== PSPTO_3534 (Glycosyl hydrolase, family 5 PslG) in Pseudomonas syringae ==

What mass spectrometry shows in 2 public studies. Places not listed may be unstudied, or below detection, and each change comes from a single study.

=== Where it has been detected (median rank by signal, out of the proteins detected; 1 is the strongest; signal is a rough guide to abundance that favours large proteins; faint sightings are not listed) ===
  cultured cells | no. 1900 of 2800 (1 study)
  leaf (Arabidopsis thaliana with Pseudomonas syringae) | no. 3700 of 5400 (1 study)

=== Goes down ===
  fleQ deletion vs wild type, in Pseudomonas syringae pv. tomato DC3000 cells grown in KB medium: quantified only in wild type (n=4)